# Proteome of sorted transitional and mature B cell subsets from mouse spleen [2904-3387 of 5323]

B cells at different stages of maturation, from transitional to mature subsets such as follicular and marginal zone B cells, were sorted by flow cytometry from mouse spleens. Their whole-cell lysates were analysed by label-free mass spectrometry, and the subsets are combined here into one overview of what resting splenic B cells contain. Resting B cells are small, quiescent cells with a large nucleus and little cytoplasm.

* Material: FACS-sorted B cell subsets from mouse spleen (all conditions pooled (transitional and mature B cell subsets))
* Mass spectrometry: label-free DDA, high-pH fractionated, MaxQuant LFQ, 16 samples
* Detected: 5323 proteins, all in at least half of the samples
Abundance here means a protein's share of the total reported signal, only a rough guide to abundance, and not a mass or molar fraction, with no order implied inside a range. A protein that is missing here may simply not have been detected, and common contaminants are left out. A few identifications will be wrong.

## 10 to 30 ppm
* Abitram (Protein Abitram)
* Abraxas1 (BRCA1-A complex subunit Abraxas 1)
* Acad10 (Acyl-CoA dehydrogenase family member 10)
* Acsl4 (Long-chain-fatty-acid--CoA ligase 4)
* Actr5 (Actin-related protein 5)
* Actr8 (Actin-related protein 8)
* Adi1 (Acireductone dioxygenase)
* Ado (2-aminoethanethiol dioxygenase)
* Agap2 (Arf-GAP with GTPase, ANK repeat and PH domain-containing protein 2)
* Aim2 (Interferon-inducible protein AIM2)
* Akt2 (RAC-beta serine/threonine-protein kinase)
* Amdhd2 (N-acetylglucosamine-6-phosphate deacetylase)
* Ampd2 (AMP deaminase 2)
* Anapc4 (Anaphase-promoting complex subunit 4)
* Anapc7 (Anaphase-promoting complex subunit 7)
* Ano6 (Anoctamin-6)
* Anxa2 (Annexin A2)
* Ap1s3 (AP-1 complex subunit sigma-3)
* Apoo (MICOS complex subunit Mic26)
* Arid3a (AT-rich interactive domain-containing protein 3A)
* Arid4b (AT-rich interactive domain-containing protein 4B)
* Arl8b (ADP-ribosylation factor-like protein 8B)
* Armc1 (Armadillo repeat-containing protein 1)
* Asf1a (Histone chaperone ASF1A)
* Ate1 (Arginyl-tRNA--protein transferase 1)
* Atg7 (Ubiquitin-like modifier-activating enzyme ATG7)
* Atp6v0a1 (V-type proton ATPase 116 kDa subunit a 1)
* Atp6v1d (V-type proton ATPase subunit D)
* Atxn3 (Ataxin-3)
* Auh (Methylglutaconyl-CoA hydratase, mitochondrial)
* Bcl7b (B-cell CLL/lymphoma 7 protein family member B)
* Bcs1l (Mitochondrial chaperone BCS1)
* Brd7 (Bromodomain-containing protein 7)
* Brd8 (Bromodomain-containing protein 8)
* Brd9 (Bromodomain-containing protein 9)
* Brpf1 (Peregrin)
* Bsg (Basigin)
* Btla (B- and T-lymphocyte attenuator)
* Cactin (Splicing factor Cactin)
* Camk1d (Calcium/calmodulin-dependent protein kinase type 1D)
* Carm1 (Histone-arginine methyltransferase CARM1)
* Cblb (E3 ubiquitin-protein ligase CBL-B)
* Ccdc51 (Mitochondrial potassium channel)
* Ccdc86 (Coiled-coil domain-containing protein 86)
* Ccdc9 (Coiled-coil domain-containing protein 9)
* Ccz1 (Vacuolar fusion protein CCZ1 homolog)
* Cd1d1 (Antigen-presenting glycoprotein CD1d1)
* Cd47 (Leukocyte surface antigen CD47)
* Cdk12 (Cyclin-dependent kinase 12)
* Cdt1 (DNA replication factor Cdt1)
* Cep135 (Centrosomal protein of 135 kDa)
* Cep57 (Centrosomal protein of 57 kDa)
* Cetn3 (Centrin-3)
* Chd1 (Chromodomain-helicase-DNA-binding protein 1)
* Chd1l (Chromodomain-helicase-DNA-binding protein 1-like)
* Chm (Rab proteins geranylgeranyltransferase component A 1)
* Chmp2a (Charged multivesicular body protein 2a)
* Chp1 (Calcineurin B homologous protein 1)
* Ciao3 (Cytosolic iron-sulfur assembly component 3)
* Clcc1 (Chloride channel CLIC-like protein 1)
* Clec2d (C-type lectin domain family 2 member D)
* Clip1 (CAP-Gly domain-containing linker protein 1)
* Clns1a (Methylosome subunit pICln)
* Clp1 (Polyribonucleotide 5'-hydroxyl-kinase Clp1)
* Clptm1 (Putative lipid scramblase CLPTM1)
* Clptm1l (Lipid scramblase CLPTM1L)
* Clpx (ATP-dependent clpX-like chaperone, mitochondrial)
* Cltb (Clathrin light chain B)
* Cmah (Cytidine monophosphate-N-acetylneuraminic acid hydroxylase)
* Commd10 (COMM domain-containing protein 10)
* Commd5 (COMM domain-containing protein 5)
* Cops7a (COP9 signalosome complex subunit 7a)
* Cops8 (COP9 signalosome complex subunit 8)
* Coro2a (Coronin-2A)
* Cox5b (Cytochrome c oxidase subunit 5B, mitochondrial)
* Cox7b (Cytochrome c oxidase subunit 7B, mitochondrial)
* Creld2 (Protein disulfide isomerase Creld2)
* Ctsd (Cathepsin D)
* Cul4a (Cullin-4A)
* Cyp20a1 (Cytochrome P450 20A1)
* Dad1 (Dolichyl-diphosphooligosaccharide--protein glycosyltransferase subunit DAD1)
* Dars2 (Aspartate--tRNA ligase, mitochondrial)
* Dcxr (L-xylulose reductase)
* Ddx50 (ATP-dependent RNA helicase DDX50)
* Ddx54 (ATP-dependent RNA helicase DDX54)
* Dennd1c (DENN domain-containing protein 1C)
* Dennd5b (DENN domain-containing protein 5B)
* Des (Desmin)
* Dhx34 (Probable ATP-dependent RNA helicase DHX34)
* Dhx58 (ATP-dependent RNA helicase DHX58)
* Dlgap4 (Disks large-associated protein 4)
* Dnajb6 (DnaJ homolog subfamily B member 6)
* Dnajc5 (DnaJ homolog subfamily C member 5)
* Dyrk1a (Dual specificity tyrosine-phosphorylation-regulated kinase 1A)
* Ebp (3-beta-hydroxysteroid-Delta(8),Delta(7)-isomerase)
* Ehmt2 (Histone-lysine N-methyltransferase EHMT2)
* Eif2b1 (Translation initiation factor eIF2B subunit alpha)
* Eif2b2 (Translation initiation factor eIF2B subunit beta)
* Eif2s3y (Eukaryotic translation initiation factor 2 subunit 3, Y-linked)
* Eipr1 (EARP and GARP complex-interacting protein 1)
* Engase (Cytosolic endo-beta-N-acetylglucosaminidase)
* Enoph1 (Enolase-phosphatase E1)
* Epsti1 (Epithelial-stromal interaction protein 1)
* Eral1 (GTPase Era, mitochondrial)
* Erbin (Erbin)
* Ercc2 (General transcription and DNA repair factor IIH helicase subunit XPD)
* Ergic3 (Endoplasmic reticulum-Golgi intermediate compartment protein 3)
* Etnk1 (Ethanolamine kinase 1)
* Exoc3 (Exocyst complex component 3)
* Exoc5 (Exocyst complex component 5)
* Exoc6 (Exocyst complex component 6)
* Exoc8 (Exocyst complex component 8)
* Ezh1 (Histone-lysine N-methyltransferase EZH1)
* Faim (Fas apoptotic inhibitory molecule 1)
* Fbxo38 (F-box only protein 38)
* Fdps (Farnesyl pyrophosphate synthase)
* Fhit (Bis(5'-adenosyl)-triphosphatase)
* Fn1 (Fibronectin)
* Fry (Protein furry homolog)
* Gabpb1 (GA-binding protein subunit beta-1)
* Gale (UDP-glucose 4-epimerase)
* Galt (Galactose-1-phosphate uridylyltransferase)
* Gba2 (Non-lysosomal glucosylceramidase)
* Gfm2 (Ribosome-releasing factor 2, mitochondrial)
* Gga1 (ADP-ribosylation factor-binding protein GGA1)
* Git1 (ARF GTPase-activating protein GIT1)
* Gk (Glycerol kinase)
* Glb1 (Beta-galactosidase)
* Gmpr2 (GMP reductase 2)
* Gnpnat1 (Glucosamine 6-phosphate N-acetyltransferase)
* Gpalpp1 (GPALPP motifs-containing protein 1)
* Gpatch11 (G patch domain-containing protein 11)
* Gphn (Gephyrin)
* Grwd1 (Glutamate-rich WD repeat-containing protein 1)
* Gsr (Glutathione reductase, mitochondrial)
* Gsto1 (Glutathione S-transferase omega-1)
* Gtf2e1 (General transcription factor IIE subunit 1)
* Guk1 (Guanylate kinase)
* Gusb (Beta-glucuronidase)
* Gyg1 (Glycogenin-1)
* Gys1 (Glycogen [starch] synthase, muscle)
* Hagh (Hydroxyacylglutathione hydrolase, mitochondrial)
* Hccs (Holocytochrome c-type synthase)
* Hdac3 (Histone deacetylase 3)
* Hdac7 (Histone deacetylase 7)
* Hdhd5 (Haloacid dehalogenase-like hydrolase domain-containing 5)
* Hectd3 (E3 ubiquitin-protein ligase HECTD3)
* Hint2 (Adenosine 5'-monophosphoramidase HINT2)
* Hira (Protein HIRA)
* Hltf (Helicase-like transcription factor)
* Hmbs (Porphobilinogen deaminase)
* Hook3 (Protein Hook homolog 3)
* Hsf1 (Heat shock factor protein 1)
* Hspa1b/Hspa1a (Heat shock 70 kDa protein 1B)
* Hspa4l (Heat shock 70 kDa protein 4L)
* Hus1 (Checkpoint protein HUS1)
* Hypk (Huntingtin-interacting protein K)
* Iba57 (Iron-sulfur cluster assembly factor IBA57, mitochondrial)
* Igf2r (Cation-independent mannose-6-phosphate receptor)
* Ighg/Ighg2a (Ig gamma-2A chain C region secreted form)
* Igkv6-17 (Immunoglobulin kappa chain variable 6-17)
* Il4i1 (L-amino-acid oxidase)
* Imp4 (U3 small nucleolar ribonucleoprotein protein IMP4)
* Inpp1 (Inositol polyphosphate 1-phosphatase)
* Ints11 (Integrator complex subunit 11)
* Ints2 (Integrator complex subunit 2)
* Ipo11 (Importin-11)
* Iqgap2 (Ras GTPase-activating-like protein IQGAP2)
* Irak3 (Interleukin-1 receptor-associated kinase 3)
* Irf2bp1 (Interferon regulatory factor 2-binding protein 1)
* Irf2bp2 (Interferon regulatory factor 2-binding protein 2)
* Irgq (Immunity-related GTPase family Q protein)
* Jagn1 (Protein jagunal homolog 1)
* Jakmip1 (Janus kinase and microtubule-interacting protein 1)
* Jpt2 (Jupiter microtubule associated homolog 2)
* Khdc4 (KH homology domain-containing protein 4)
* Khnyn (Protein KHNYN)
* Kif21b (Kinesin-like protein KIF21B)
* Kin (DNA/RNA-binding protein KIN17)
* Klc4 (Kinesin light chain 4)
* Kmt2a (Histone-lysine N-methyltransferase 2A)
* Kpna6 (Importin subunit alpha-7)
* Kyat3 (Kynurenine--oxoglutarate transaminase 3)
* Ldah (Lipid droplet-associated hydrolase)
* Leng8 (Leukocyte receptor cluster member 8 homolog)
* Limk2 (LIM domain kinase 2)
* Llph (Protein LLP homolog)
* Lmf2 (Lipase maturation factor 2)
* Lpcat3 (Lysophospholipid acyltransferase 5)
* Lrrc8c (Volume-regulated anion channel subunit LRRC8C)
* LRWD1 (Leucine-rich repeat and WD repeat-containing protein 1)
* Lsm2 (U6 snRNA-associated Sm-like protein LSm2)
* Lxn (Latexin)
* Ly75 (Lymphocyte antigen 75)
* Macrod1 (ADP-ribose glycohydrolase MACROD1)
* Mad2l1 (Mitotic spindle assembly checkpoint protein MAD2A)
* Mak16 (Protein MAK16 homolog)
* Man2b1 (Lysosomal alpha-mannosidase)
* Map2k3 (Dual specificity mitogen-activated protein kinase kinase 3)
* Map3k5 (Mitogen-activated protein kinase kinase kinase 5)
* Mast4 (Microtubule-associated serine/threonine-protein kinase 4)
* Mcat (Malonyl-CoA-acyl carrier protein transacylase, mitochondrial)
* Mcm3ap (Germinal-center associated nuclear protein)
* Mcrip1 (Mapk-regulated corepressor-interacting protein 1)
* Meaf6 (Chromatin modification-related protein MEAF6)
* Mef2c (Myocyte-specific enhancer factor 2C)
* Mettl1 (tRNA (guanine-N(7)-)-methyltransferase)
* Mfn2 (Mitofusin-2)
* Mgst1 (Microsomal glutathione S-transferase 1)
* Mier1 (Mesoderm induction early response protein 1)
* Mmtag2 (Multiple myeloma tumor-associated protein 2 homolog)
* Mmut (Methylmalonyl-CoA mutase, mitochondrial)
* Mob2 (MOB kinase activator 2)
* Mob3a (MOB kinase activator 3A)
* Mov10 (Putative helicase MOV-10)
* Mpg (DNA-3-methyladenine glycosylase)
* Mpi (Mannose-6-phosphate isomerase)
* Mrpl1 (Large ribosomal subunit protein uL1m)
* Mrpl11 (Large ribosomal subunit protein uL11m)
* Mrpl13 (Large ribosomal subunit protein uL13m)
* Mrpl16 (Large ribosomal subunit protein uL16m)
* Mrpl19 (Large ribosomal subunit protein bL19m)
* Mrpl23 (Large ribosomal subunit protein uL23m)
* Mrpl38 (Large ribosomal subunit protein mL38)
* Mrpl4 (Large ribosomal subunit protein uL4m)
* Mrpl40 (Large ribosomal subunit protein mL40)
* Mrpl44 (Large ribosomal subunit protein mL44)
* Mrpl45 (Large ribosomal subunit protein mL45)
* Mrpl49 (Large ribosomal subunit protein mL49)
* Mrpl9 (Large ribosomal subunit protein bL9m)
* Mrps23 (Small ribosomal subunit protein mS23)
* Mrps26 (Small ribosomal subunit protein mS26)
* Mrps30 (Large ribosomal subunit protein mL65)
* Mrps35 (Small ribosomal subunit protein mS35)
* Mrps5 (Small ribosomal subunit protein uS5m)
* Mrps6 (Small ribosomal subunit protein bS6m)
* Mrrf (Ribosome-recycling factor, mitochondrial)
* Msh3 (DNA mismatch repair protein Msh3)
* Mtch1 (Mitochondrial carrier homolog 1)
* Mtif2 (Translation initiation factor IF-2, mitochondrial)
* Mtnd1 (NADH-ubiquinone oxidoreductase chain 1)
* Mtnd5 (NADH-ubiquinone oxidoreductase chain 5)
* Mtr (Methionine synthase)
* Myadm (Myeloid-associated differentiation marker)
* Naa25 (N-alpha-acetyltransferase 25, NatB auxiliary subunit)
* Nadk2 (NAD kinase 2, mitochondrial)
* Ncaph (Condensin complex subunit 2)
* Ncln (BOS complex subunit NCLN)
* Ndrg3 (Protein NDRG3)
* Nemp1 (Nuclear envelope integral membrane protein 1)
* Nfatc2 (Nuclear factor of activated T-cells, cytoplasmic 2)
* Ngly1 (Peptide-N(4)-(N-acetyl-beta-glucosaminyl)asparagine amidase)
* Nip7 (60S ribosome subunit biogenesis protein NIP7 homolog)
* Nle1 (Notchless protein homolog 1)
* Noc3l (Nucleolar complex protein 3 homolog)
* Nol8 (Nucleolar protein 8)
* Nol9 (Polynucleotide 5'-hydroxyl-kinase NOL9)
* Npc2 (NPC intracellular cholesterol transporter 2)
* Nsd1 (Histone-lysine N-methyltransferase, H3 lysine-36 specific)
* Nsd3 (Histone-lysine N-methyltransferase NSD3)
* Ntpcr (Cancer-related nucleoside-triphosphatase homolog)
* Nubp1 (Cytosolic Fe-S cluster assembly factor NUBP1)
* Nubp2 (Cytosolic Fe-S cluster assembly factor NUBP2)
* Nutf2 (Nuclear transport factor 2)
* Nxt1 (NTF2-related export protein 1)
* Oas1a (2'-5'-oligoadenylate synthase 1A)
* Odf2 (Outer dense fiber protein 2)
* Odr4 (Protein odr-4 homolog)
* Oga (Protein O-GlcNAcase)
* Osbpl5 (Oxysterol-binding protein-related protein 5)
* Otud4 (OTU domain-containing protein 4)
* Oxsm (3-oxoacyl-[acyl-carrier-protein] synthase, mitochondrial)
* P01654 (Ig kappa chain V-III region PC 2880/PC 1229)
* P01843 (Ig lambda-1 chain C region)
* P18528 (Ig heavy chain V region 6.96)
* Pakap (PALM2-AKAP2 fusion protein)
* Pank4 (4'-phosphopantetheine phosphatase)
* Pars2 (Probable proline--tRNA ligase, mitochondrial)
* Pcyt2 (Ethanolamine-phosphate cytidylyltransferase)
* Pdpk1 (3-phosphoinositide-dependent protein kinase 1)
* Pdpr (Pyruvate dehydrogenase phosphatase regulatory subunit, mitochondrial)
* Pdzd8 (PDZ domain-containing protein 8)
* Pecam1 (Platelet endothelial cell adhesion molecule)
* Pex14 (Peroxisomal membrane protein PEX14)
* Pggt1b (Geranylgeranyl transferase type-1 subunit beta)
* Phc2 (Polyhomeotic-like protein 2)
* Phf1 (PHD finger protein 1)
* Phf14 (PHD finger protein 14)
* Phf23 (PHD finger protein 23)
* Pi4k2a (Phosphatidylinositol 4-kinase type 2-alpha)
* Pigk (GPI-anchor transamidase)
* Pik3c2b (Phosphatidylinositol-4-phosphate 3-kinase catalytic subunit type 2 beta)
* Pik3cg (Phosphatidylinositol 4,5-bisphosphate 3-kinase catalytic subunit gamma isoform)
* Pithd1 (PITH domain-containing protein 1)
* Pitpnb (Phosphatidylinositol transfer protein beta isoform)
* Plcb2 (1-phosphatidylinositol 4,5-bisphosphate phosphodiesterase beta-2)
* Pno1 (RNA-binding protein PNO1)
* Pofut1 (GDP-fucose protein O-fucosyltransferase 1)
* Pola2 (DNA polymerase alpha subunit B)
* Pold4 (DNA polymerase delta subunit 4)
* Poldip2 (Polymerase delta-interacting protein 2)
* Pole3 (DNA polymerase epsilon subunit 3)
* Polm (DNA-directed DNA/RNA polymerase mu)
* Polr1c (DNA-directed RNA polymerases I and III subunit RPAC1)
* Polr2d (DNA-directed RNA polymerase II subunit RPB4)
* Polr2k (DNA-directed RNA polymerases I, II, and III subunit RPABC4)
* Pom121 (Nuclear envelope pore membrane protein POM 121)
* Ppip5k2 (Inositol hexakisphosphate and diphosphoinositol-pentakisphosphate kinase 2)
* Ppm1b (Protein phosphatase 1B)
* Ppm1f (Protein phosphatase 1F)
* Ppp1r2 (Protein phosphatase inhibitor 2)
* Ppp1r9b (Neurabin-2)
* Ppp2r1b (Serine/threonine-protein phosphatase 2A 65 kDa regulatory subunit A beta isoform)
* Prcc (Papillary Renal Cell carcinoma (Translocation-associated))
* Prdm2 (PR domain zinc finger protein 2)
* Prim1 (DNA primase small subunit)
* Prkab1 (5'-AMP-activated protein kinase subunit beta-1)
* Prkag2 (5'-AMP-activated protein kinase subunit gamma-2)
* Prkce (Protein kinase C epsilon type)
* Prmt3 (Protein arginine N-methyltransferase 3)
* Prpf18 (Pre-mRNA-splicing factor 18)
* Prpf39 (Pre-mRNA-processing factor 39)
* Prune1 (Exopolyphosphatase PRUNE1)
* Psmf1 (Proteasome inhibitor PI31 subunit)
* Pstpip1 (Proline-serine-threonine phosphatase-interacting protein 1)
* Ptms (Parathymosin)
* Ptpn18 (Tyrosine-protein phosphatase non-receptor type 18)
* Pwp1 (Periodic tryptophan protein 1 homolog)
* Q80X32 (UPF0461 protein C5orf24 homolog)
* Q8C5K5 (Uncharacterized protein CXorf38 homolog)
* Q9CRC3 (UPF0235 protein C15orf40 homolog)
* Qrsl1 (Glutamyl-tRNA(Gln) amidotransferase subunit A, mitochondrial)
* Rab22a (Ras-related protein Rab-22A)
* Rab24 (Ras-related protein Rab-24)
* Rabgap1 (Rab GTPase-activating protein 1)
* Rabgef1 (Rab5 GDP/GTP exchange factor)
* Rala (Ras-related protein Ral-A)
* Ranbp9 (Ran-binding protein 9)
* Rapgef6 (Rap guanine nucleotide exchange factor (GEF) 6)
* Rb1 (Retinoblastoma-associated protein)
* Rbck1 (RanBP-type and C3HC4-type zinc finger-containing protein 1)
* Rbm7 (RNA-binding protein 7)
* Rdh11 (Retinol dehydrogenase 11)
* Reep5 (Receptor expression-enhancing protein 5)
* Rexo2 (Oligoribonuclease, mitochondrial)
* Rfk (Riboflavin kinase)
* Rheb (GTP-binding protein Rheb)
* Rpf2 (Ribosome production factor 2 homolog)
* Rpl22l1 (Ribosomal protein eL22-like 1)
* Rplp1 (Large ribosomal subunit protein P1)
* Rpp40 (Ribonuclease P protein subunit p40)
* Rprd1a (Regulation of nuclear pre-mRNA domain-containing protein 1A)
* Rps19bp1 (Active regulator of SIRT1)
* Rps6kb2 (Ribosomal protein S6 kinase beta-2)
* Rrp7a (Ribosomal RNA-processing protein 7 homolog A)
* Rrp8 (Ribosomal RNA-processing protein 8)
* Rrs1 (Ribosome biogenesis regulatory protein homolog)
* Rsbn1 (Lysine-specific demethylase 9)
* Rsbn1l (Round spermatid basic protein 1-like)
* Rubcn (Run domain Beclin-1-interacting and cysteine-rich domain-containing protein)
* Rwdd1 (RWD domain-containing protein 1)
* Rxrb (Retinoic acid receptor RXR-beta)
* Sacs (Sacsin)
* Satb1 (DNA-binding protein SATB1)
* Scfd2 (Sec1 family domain-containing protein 2)
* Scrib (Protein scribble homolog)
* Sde2 (Splicing regulator SDE2)
* Selenbp1/Selenbp2 (Methanethiol oxidase)
* Senp1 (Sentrin-specific protease 1)
* Sephs2 (Selenide, water dikinase 2)
* Serinc3 (Serine incorporator 3)
* Setx (Probable helicase senataxin)
* Sh3bgrl (Adapter Sh3bgrl)
* Sh3glb2 (Endophilin-B2)
* Shc1 (SHC-transforming protein 1)
* Sike1 (Suppressor of IKBKE 1)
* Slain2 (SLAIN motif-containing protein 2)
* Slc1a5 (Neutral amino acid transporter B(0))
* Slc25a10 (Mitochondrial dicarboxylate carrier)
* Smc1b (Structural maintenance of chromosomes protein 1B)
* Snapin (SNARE-associated protein Snapin)
* Snip1 (Smad nuclear-interacting protein 1)
* Sord (Sorbitol dehydrogenase)
* Sp2 (Transcription factor Sp2)
* Sqstm1 (Sequestosome-1)
* Srek1 (Splicing regulatory glutamine/lysine-rich protein 1)
* Srpk1 (SRSF protein kinase 1)
* Srpk2 (SRSF protein kinase 2)
* Ssh2 (Protein phosphatase Slingshot homolog 2)
* Stard5 (StAR-related lipid transfer protein 5)
* Stx4 (Syntaxin-4)
* Stx8 (Syntaxin-8)
* Suds3 (Sin3 histone deacetylase corepressor complex component SDS3)
* Suox (Sulfite oxidase, mitochondrial)
* Syne2 (Nesprin-2)
* Tacc1 (Transforming acidic coiled-coil-containing protein 1)
* Taco1 (Translational activator of cytochrome c oxidase 1)
* Taf1 (Transcription initiation factor TFIID subunit 1)
* Taf10 (Transcription initiation factor TFIID subunit 10)
* Taf2 (Transcription initiation factor TFIID subunit 2)
* Taf7 (Transcription initiation factor TFIID subunit 7)
* Taf9 (Transcription initiation factor TFIID subunit 9)
* Tapbpl (Tapasin-related protein)
* Tax1bp1 (Tax1-binding protein 1 homolog)
* Tbc1d13 (TBC1 domain family member 13)
* Tbc1d17 (TBC1 domain family member 17)
* Tbcel (Tubulin-specific chaperone cofactor E-like protein)
* Tbl2 (Transducin beta-like protein 2)
* Tbp/Tbpl2 (TATA-box-binding protein)
* Tbpl1 (TATA box-binding protein-like 1)
* Tdp1 (Tyrosyl-DNA phosphodiesterase 1)
* Tgtp1/Tgtp2 (T-cell-specific guanine nucleotide triphosphate-binding protein 1)
* Thoc3 (THO complex subunit 3)
* Timm17b (Mitochondrial import inner membrane translocase subunit Tim17-B)
* Timm23 (Mitochondrial import inner membrane translocase subunit Tim23)
* Tm9sf4 (Transmembrane 9 superfamily member 4)
* Tma16 (Translation machinery-associated protein 16)
* Tmem11 (Transmembrane protein 11, mitochondrial)
* Tmem254 (Transmembrane protein 254)
* Tmem30a (Cell cycle control protein 50A)
* Tmem87a (Transmembrane protein 87A)
* Tmppe (Transmembrane protein with metallophosphoesterase domain)
* Tmx2 (Thioredoxin-related transmembrane protein 2)
* Tmx4 (Thioredoxin-related transmembrane protein 4)
* Tnks1bp1 (182 kDa tankyrase-1-binding protein)
* Top2a (DNA topoisomerase 2-alpha)
* Tprg1l (Tumor protein p63-regulated gene 1-like protein)
* Tprkb (EKC/KEOPS complex subunit Tprkb)
* Trabd (TraB domain-containing protein)
* Traf2 (TNF receptor-associated factor 2)
* Trappc13 (Trafficking protein particle complex subunit 13)
* Trappc3 (Trafficking protein particle complex subunit 3)
* Trappc4 (Trafficking protein particle complex subunit 4)
* Trappc5 (Trafficking protein particle complex subunit 5)
* Trim14 (Tripartite motif-containing protein 14)
* Trim21 (E3 ubiquitin-protein ligase TRIM21)
* Trim24 (Transcription intermediary factor 1-alpha)
* Trim5 (Tripartite motif-containing 5)
* Trpv2 (Transient receptor potential cation channel subfamily V member 2)
* Ttc1 (Tetratricopeptide repeat protein 1)
* Tubb6 (Tubulin beta-6 chain)
* Tut7 (Terminal uridylyltransferase 7)
* Twf1 (Twinfilin-1)
* Txlna (Alpha-taxilin)
* Txndc17 (Thioredoxin domain-containing protein 17)
* Txnl4a (Thioredoxin-like protein 4A)
* Ube2g1 (Ubiquitin-conjugating enzyme E2 G1)
* Ube2j1 (Ubiquitin-conjugating enzyme E2 J1)
* Ubl4a (Ubiquitin-like protein 4A)
* Ubp1 (Upstream-binding protein 1)
* Ubqln4 (Ubiquilin-4)
* Ubr7 (Putative E3 ubiquitin-protein ligase UBR7)
* Ubxn4 (UBX domain-containing protein 4)
* Ufsp2 (Ufm1-specific protease 2)
* Upf3b (UPF3 regulator of nonsense transcripts homolog B (yeast))
* Usp48 (Ubiquitin carboxyl-terminal hydrolase 48)
* Usp8 (Ubiquitin carboxyl-terminal hydrolase 8)
* Vat1 (Synaptic vesicle membrane protein VAT-1 homolog)
* Vkorc1l1 (Vitamin K epoxide reductase complex subunit 1-like protein 1)
* Vma22 (Vacuolar ATPase assembly protein VMA22)
* Vps26c (Vacuolar protein sorting-associated protein 26C)
* Vps4a (Vacuolar protein sorting-associated protein 4A)
* Vps51 (Vacuolar protein sorting-associated protein 51 homolog)
* Vps72 (Vacuolar protein sorting-associated protein 72 homolog)
* Washc1 (WASH complex subunit 1)
* Wbp2 (WW domain-binding protein 2)
* Wdr55 (WD repeat-containing protein 55)
* Wdr6 (tRNA (34-2'-O)-methyltransferase regulator WDR6)
* Xpnpep3 (Xaa-Pro aminopeptidase 3)
* Xpot (Exportin-T)
* Yars2 (Tyrosine--tRNA ligase, mitochondrial)
* Yeats4 (YEATS domain-containing protein 4)
* Zbp1 (Z-DNA-binding protein 1)
* Zbtb2 (Zinc finger and BTB domain containing 2)
* Zbtb7a (Zinc finger and BTB domain-containing protein 7A)
* Zbtb8os (Protein archease)
* Zc3h13 (Zinc finger CCCH domain-containing protein 13)
* Zgpat (Zinc finger CCCH-type with G patch domain-containing protein)
* Zmiz1 (Zinc finger MIZ domain-containing protein 1)
* Zmym2 (Zinc finger MYM-type protein 2)
* Zmynd11 (Zinc finger MYND domain-containing protein 11)
* Znf143 (Zinc finger protein 143)
* Znf740 (Zinc finger protein 740)
* Zw10 (Centromere/kinetochore protein zw10 homolog)